Exosome proteins of human MDA-MB-453 versus MCF7 breast cancer cells

This page compares exosomes from MDA-MB-453 cells, which the study uses as its HER2 breast cancer model, with exosomes from luminal A MCF7 cells. Both lines were cultured for 96 hours in exosome-depleted serum. Vesicles were pelleted by serial ultracentrifugation and measured by label-free SWATH mass spectrometry. HER2 (ERBB2) is a receptor tyrosine kinase that drives growth in HER2-type tumours and is targeted by drugs such as trastuzumab.

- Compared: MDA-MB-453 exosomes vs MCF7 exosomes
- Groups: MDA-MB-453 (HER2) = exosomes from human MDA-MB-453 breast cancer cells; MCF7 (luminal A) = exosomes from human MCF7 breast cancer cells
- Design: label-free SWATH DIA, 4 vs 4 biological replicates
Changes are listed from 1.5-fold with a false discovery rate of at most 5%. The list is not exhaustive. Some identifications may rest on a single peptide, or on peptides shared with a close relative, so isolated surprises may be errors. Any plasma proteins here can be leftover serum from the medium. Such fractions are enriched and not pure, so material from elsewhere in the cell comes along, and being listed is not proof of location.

Of 345 proteins compared, 83 were higher and 73 lower in “MDA-MB-453 (HER2)” than in “MCF7 (luminal A)”.

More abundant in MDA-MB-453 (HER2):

| Gene | Protein name | Fold | Same direction in |
| --- | --- | --- | --- |
| CKB | Creatine kinase B-type | 65-fold | 4/4 |
| BST2 | Bone marrow stromal antigen 2 | 27-fold | 4/4 |
| ARPC5L | Actin-related protein 2/3 complex subunit 5-like protein | 25-fold | 4/4 |
| SUSD2 | Sushi domain-containing protein 2 | 23-fold | 4/4 |
| S100A14 | Protein S100-A14 | 18-fold | 4/4 |
| ERBB2 | Receptor tyrosine-protein kinase erbB-2 | 17-fold | 4/4 |
| S100A16 | Protein S100-A16 | 17-fold | 4/4 |
| CLCA2 | Calcium-activated chloride channel regulator 2 | 11-fold | 4/4 |
| EZR | Ezrin | 7.8-fold | 4/4 |
| CORO1B | Coronin-1B | 7.6-fold | 4/4 |
| PAFAH1B3 | Platelet-activating factor acetylhydrolase IB subunit alpha1 | 7.2-fold | 4/4 |
| ARPC4 | Actin-related protein 2/3 complex subunit 4 | 7.1-fold | 4/4 |
| PKP3 | Plakophilin-3 | 7.1-fold | 4/4 |
| DSTN | Destrin | 6.9-fold | 4/4 |
| G6PD | Glucose-6-phosphate 1-dehydrogenase | 6.4-fold | 4/4 |
| CDCP1 | CUB domain-containing protein 1 | 6.3-fold | 4/4 |
| ARPC5 | Actin-related protein 2/3 complex subunit 5 | 5.8-fold | 4/4 |
| SMPDL3B | Acid sphingomyelinase-like phosphodiesterase 3b | 5.7-fold | 4/4 |
| AHCY | Adenosylhomocysteinase | 5.4-fold | 4/4 |
| ACTN1 | Alpha-actinin-1 | 5.3-fold | 4/4 |
| PRDX2 | Peroxiredoxin-2 | 5.2-fold | 4/4 |
| ARPC3 | Actin-related protein 2/3 complex subunit 3 | 5.2-fold | 4/4 |
| KPNB1 | Importin subunit beta-1 | 5-fold | 4/4 |
| CLIC1 | Chloride intracellular channel protein 1 | 4.8-fold | 4/4 |
| RPL12 | Large ribosomal subunit protein uL11 | 4.7-fold | 4/4 |
| IQGAP1 | Ras GTPase-activating-like protein IQGAP1 | 4.7-fold | 4/4 |
| IMPDH2 | Inosine-5'-monophosphate dehydrogenase 2 | 4.6-fold | 4/4 |
| MYH9 | Myosin-9 | 4.6-fold | 4/4 |
| PGD | 6-phosphogluconate dehydrogenase, decarboxylating | 4.6-fold | 4/4 |
| PLXNB2 | Plexin-B2 | 4.5-fold | 4/4 |
| SRSF2 | Serine/arginine-rich splicing factor 2 | 4.4-fold | 4/4 |
| MYL6 | Myosin light polypeptide 6 | 4.4-fold | 4/4 |
| FLNA | Filamin-A | 4.4-fold | 4/4 |
| CAPZA1 | F-actin-capping protein subunit alpha-1 | 4.3-fold | 4/4 |
| HSP90AA1 | Heat shock protein HSP 90-alpha | 4.3-fold | 4/4 |
| AGRN | Agrin | 4.3-fold | 4/4 |
| LGALS1 | Galectin-1 | 4-fold | 4/4 |
| CCT7 | T-complex protein 1 subunit eta | 3.9-fold | 4/4 |
| TPT1 | Translationally-controlled tumor protein | 3.9-fold | 4/4 |
| TCP1 | T-complex protein 1 subunit alpha | 3.9-fold | 4/4 |
| SOD1 | Superoxide dismutase [Cu-Zn] | 3.7-fold | 4/4 |
| NHERF1 | Na(+)/H(+) exchange regulatory cofactor NHE-RF1 | 3.7-fold | 4/4 |
| CCT8 | T-complex protein 1 subunit theta | 3.7-fold | 4/4 |
| ACTR3 | Actin-related protein 3 | 3.5-fold | 4/4 |
| CAPZB | F-actin-capping protein subunit beta | 3.5-fold | 4/4 |
| XRCC5 | X-ray repair cross-complementing protein 5 | 3.4-fold | 4/4 |
| VCP | Transitional endoplasmic reticulum ATPase | 3.3-fold | 4/4 |
| CFL1 | Cofilin-1 | 3.2-fold | 4/4 |
| CCT3 | T-complex protein 1 subunit gamma | 3.2-fold | 4/4 |
| PROM2 | Prominin-2 | 3.2-fold | 4/4 |
| PRDX1 | Peroxiredoxin-1 | 3-fold | 4/4 |
| GGCT | Gamma-glutamylcyclotransferase | 3-fold | 4/4 |
| WDR1 | WD repeat-containing protein 1 | 3-fold | 4/4 |
| ENTPD2 | Ectonucleoside triphosphate diphosphohydrolase 2 | 2.9-fold | 4/4 |
| LDHA | L-lactate dehydrogenase A chain | 2.8-fold | 4/4 |
| HSP90AB1 | Heat shock protein HSP 90-beta | 2.8-fold | 4/4 |
| CCT4 | T-complex protein 1 subunit delta | 2.7-fold | 4/4 |
| KPNA2 | Importin subunit alpha-1 | 2.7-fold | 4/4 |
| ANXA2 | Annexin A2 | 2.7-fold | 4/4 |
| TUBB | Tubulin beta chain | 2.6-fold | 4/4 |
| PARK7 | Parkinson disease protein 7 | 2.5-fold | 4/4 |
| NIBAN2 | Protein Niban 2 | 2.5-fold | 4/4 |
| ANXA6 | Annexin A6 | 2.5-fold | 4/4 |
| POTEKP | Putative beta-actin-like protein 3 | 2.4-fold | 4/4 |
| EEF2 | Elongation factor 2 | 2.4-fold | 4/4 |
| CCT2 | T-complex protein 1 subunit beta | 2.3-fold | 4/4 |
| ACTC1 | Actin, alpha cardiac muscle 1 | 2.3-fold | 4/4 |
| PGK1 | Phosphoglycerate kinase 1 | 2.2-fold | 4/4 |
| HRAS | GTPase HRas | 2.1-fold | 4/4 |
| FASN | Fatty acid synthase | 2.1-fold | 4/4 |
| KIF23 | Kinesin-like protein KIF23 | 2-fold | 4/4 |
| H2AZ1 | Histone H2A.Z | 2-fold | 4/4 |
| ALDOA | Fructose-bisphosphate aldolase A | 2-fold | 4/4 |
| CRABP2 | Cellular retinoic acid-binding protein 2 | 2-fold | 4/4 |
| EEF1A2 | Elongation factor 1-alpha 2 | 1.9-fold | 4/4 |
| TUBA1B | Tubulin alpha-1B chain | 1.9-fold | 4/4 |
| MACROH2A1 | Core histone macro-H2A.1 | 1.9-fold | 4/4 |
| NQO1 | NAD(P)H dehydrogenase [quinone] 1 | 1.9-fold | 4/4 |
| CYFIP1 | Cytoplasmic FMR1-interacting protein 1 | 1.8-fold | 4/4 |
| RHOA | Transforming protein RhoA | 1.8-fold | 4/4 |
| RAB13 | Ras-related protein Rab-13 | 1.6-fold | 4/4 |
| TFRC | Transferrin receptor protein 1 | 1.6-fold | 4/4 |
| PCBP1 | Poly(rC)-binding protein 1 | 1.6-fold | 4/4 |

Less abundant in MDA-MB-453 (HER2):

| Gene | Protein | Fold | Same direction in |
| --- | --- | --- | --- |
| BASP1 | Brain acid soluble protein 1 | 61-fold | 4/4 |
| TPBG | Trophoblast glycoprotein | 28-fold | 4/4 |
| MUC5AC | Mucin-5AC | 28-fold | 4/4 |
| SERINC5 | Serine incorporator 5 | 24-fold | 4/4 |
| CD47 | Leukocyte surface antigen CD47 | 22-fold | 4/4 |
| NT5E | 5'-nucleotidase | 20-fold | 4/4 |
| MDH2 | Malate dehydrogenase, mitochondrial | 18-fold | 4/4 |
| GFRA1 | GDNF family receptor alpha-1 | 18-fold | 4/4 |
| MUC5B | Mucin-5B | 16-fold | 4/4 |
| FBP1 | Fructose-1,6-bisphosphatase 1 | 16-fold | 4/4 |
| SLC7A2 | Cationic amino acid transporter 2 | 15-fold | 4/4 |
| GPRC5A | Retinoic acid-induced protein 3 | 15-fold | 4/4 |
| HSPB1 | Heat shock protein beta-1 | 14-fold | 4/4 |
| MUC1 | Mucin-1 | 13-fold | 4/4 |
| LGALS3BP | Galectin-3-binding protein | 12-fold | 4/4 |
| CDH1 | Cadherin-1 | 10-fold | 4/4 |
| COL12A1 | Collagen alpha-1(XII) chain | 9.5-fold | 4/4 |
| MFGE8 | Lactadherin | 9.2-fold | 4/4 |
| CD44 | CD44 antigen | 8.1-fold | 4/4 |
| ANXA11 | Annexin A11 | 6.9-fold | 4/4 |
| SDCBP | Syntenin-1 | 6.7-fold | 4/4 |
| SLC2A1 | Solute carrier family 2, facilitated glucose transporter member 1 | 5.9-fold | 4/4 |
| SCARB1 | Scavenger receptor class B member 1 | 5.8-fold | 4/4 |
| BSG | Basigin | 5.6-fold | 4/4 |
| HLA-A | HLA class I histocompatibility antigen, A alpha chain | 5.4-fold | 4/4 |
| SLC25A5 | ADP/ATP translocase 2 | 4.7-fold | 4/4 |
| CA2 | Carbonic anhydrase 2 | 4.4-fold | 4/4 |
| AGR2 | Anterior gradient protein 2 homolog | 4.3-fold | 4/4 |
| ITGB3 | Integrin beta-3 | 4.1-fold | 4/4 |
| M6PR | Cation-dependent mannose-6-phosphate receptor | 3.9-fold | 4/4 |
| VPS37C | Vacuolar protein sorting-associated protein 37C | 3.8-fold | 4/4 |
| RRAS | Ras-related protein R-Ras | 3.7-fold | 4/4 |
| CLDN3 | Claudin-3 | 3.6-fold | 4/4 |
| CTNNA1 | Catenin alpha-1 | 3.6-fold | 4/4 |
| ITGB5 | Integrin beta-5 | 3.5-fold | 4/4 |
| SRI | Sorcin | 3.5-fold | 4/4 |
| S100A9 | Protein S100-A9 | 3.4-fold | 4/4 |
| ITGAV | Integrin alpha-V | 3.4-fold | 4/4 |
| RAB21 | Ras-related protein Rab-21 | 3.3-fold | 4/4 |
| RAP1B | Ras-related protein Rap-1b | 3.3-fold | 4/4 |
| F10 | Coagulation factor X | 3.2-fold | 4/4 |
| CD63 | CD63 antigen | 3-fold | 4/4 |
| RAB8A | Ras-related protein Rab-8A | 2.9-fold | 4/4 |
| BANF1 | Barrier-to-autointegration factor | 2.8-fold | 4/4 |
| CD81 | CD81 antigen | 2.7-fold | 4/4 |
| ANXA5 | Annexin A5 | 2.6-fold | 4/4 |
| RAP2B | Ras-related protein Rap-2b | 2.4-fold | 4/4 |
| HLA-B | HLA class I histocompatibility antigen, B alpha chain | 2.4-fold | 4/4 |
| CTNND1 | Catenin delta-1 | 2.4-fold | 4/4 |
| ILK | Scaffold protein ILK | 2.3-fold | 4/4 |
| ANXA7 | Annexin A7 | 2.3-fold | 4/4 |
| RAB11B | Ras-related protein Rab-11B | 2.3-fold | 4/4 |
| CTSD | Cathepsin D | 2.3-fold | 4/4 |
| GNAS | Guanine nucleotide-binding protein G(s) subunit alpha isoforms XLas | 2.3-fold | 4/4 |
| LSR | Lipolysis-stimulated lipoprotein receptor | 2.3-fold | 4/4 |
| RAB10 | Ras-related protein Rab-10 | 2.3-fold | 4/4 |
| UBA52 | Ubiquitin-ribosomal protein eL40 fusion protein | 2.2-fold | 4/4 |
| PTTG1IP | Pituitary tumor-transforming gene 1 protein-interacting protein | 2.2-fold | 4/4 |
| KRT18 | Keratin, type I cytoskeletal 18 | 2.2-fold | 4/4 |
| RAB7A | Ras-related protein Rab-7a | 2.2-fold | 4/4 |
| ANXA4 | Annexin A4 | 2.1-fold | 4/4 |
| SLC1A5 | Neutral amino acid transporter B(0) | 2.1-fold | 4/4 |
| PDCD6IP | Programmed cell death 6-interacting protein | 2-fold | 4/4 |
| PDCD6 | Programmed cell death protein 6 | 2-fold | 4/4 |
| MVB12A | Multivesicular body subunit 12A | 2-fold | 4/4 |
| GNAI3 | Guanine nucleotide-binding protein G(i) subunit alpha-3 | 2-fold | 4/4 |
| TSPAN14 | Tetraspanin-14 | 1.9-fold | 4/4 |
| IGSF3 | Immunoglobulin superfamily member 3 | 1.9-fold | 4/4 |
| TMED7 | Transmembrane emp24 domain-containing protein 7 | 1.9-fold | 4/4 |
| JUP | Junction plakoglobin | 1.8-fold | 4/4 |
| F11R | Junctional adhesion molecule A | 1.8-fold | 4/4 |
| GNB2 | Guanine nucleotide-binding protein G(I)/G(S)/G(T) subunit beta-2 | 1.8-fold | 4/4 |
| GNAI2 | Guanine nucleotide-binding protein G(i) subunit alpha-2 | 1.5-fold | 4/4 |

ERBB2 is among the proteins most raised in MDA-MB-453 exosomes, as are S100A14 and S100A16 and several Arp2/3 complex subunits. Luminal and epithelial proteins, including MUC1, the gel-forming mucins MUC5AC and MUC5B, E-cadherin (CDH1) and AGR2, are lower in MDA-MB-453 exosomes than in MCF7 exosomes.